NDC1 – Alternative NAD(P)H-ubiquinone oxidoreductase C1, chloroplastic/mitochondrial, Arabidopsis thaliana

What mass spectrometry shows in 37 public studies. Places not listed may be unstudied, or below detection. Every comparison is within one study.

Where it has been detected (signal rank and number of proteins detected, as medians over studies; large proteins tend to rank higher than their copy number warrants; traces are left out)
seed | #1300 of 7800 (1 study)
shoot | #1300 of 5200 (4 studies, 920 to 1700)
seedling (Arabidopsis thaliana with Actinacidiphila bryophytorum) | #940 of 2400 (1 study)
seedling (Arabidopsis thaliana with Actinacidiphila cocklensis) | #980 of 2400 (1 study)
rosette | #1500 of 4600 (2 studies, 1400 to 1600)
seedling | #1600 of 4500 (12 studies, middle half 1300 to 2400)
leaf | #1400 of 3100 (7 studies, 1100 to 2400)
whole plant | #2400 of 4600 (5 studies, 1300 to 6300)
cell suspension culture | #2900 of 4800 (1 study)

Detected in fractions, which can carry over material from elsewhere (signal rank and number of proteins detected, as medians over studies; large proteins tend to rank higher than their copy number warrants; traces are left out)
leaf, chloroplasts | #220 of 1400 (1 study)
shoot, thylakoids | #340 of 2600 (1 study)
leaf, thylakoid membranes | #450 of 2000 (1 study)
chloroplasts | #840 of 3700 (1 study)
seed, polysomes | #1900 of 6400 (1 study)

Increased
24 h white light vs 0 h (etiolated) [whole seedlings of Arabidopsis thaliana Col-0 grown 3 days in the dark]: 1.9× (n=3)
48 h white light vs 0 h (etiolated) [whole seedlings of Arabidopsis thaliana Col-0 grown 3 days in the dark]: 3.4× (n=3)
72 h white light vs 0 h (etiolated) [whole seedlings of Arabidopsis thaliana Col-0 grown 3 days in the dark]: 4.1× (n=3)
96 h white light vs 0 h (etiolated) [whole seedlings of Arabidopsis thaliana Col-0 grown 3 days in the dark]: 4.3× (n=3)
bpg2-2 mutant vs wild type [3-day-old Arabidopsis thaliana seedlings]: 1.9× (n=3)
var1-1 mutant vs wild type, under cold stress at 12 °C [whole Arabidopsis thaliana plants]: 2.1× (n=3)
light-grown vs dark-grown [Arabidopsis thaliana cell suspension cultures]: 2.5× (n=4)
carbon starvation vs control with carbon, in atg5 knockout [Arabidopsis thaliana plants]: 1.8× (n=4)

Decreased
nitrogen starvation vs control with nitrogen [Arabidopsis thaliana Col-0 plants]: 4.8× (n=4)
nitrogen starvation vs control with nitrogen, in atg5 knockout [Arabidopsis thaliana plants]: 2.4× (n=4)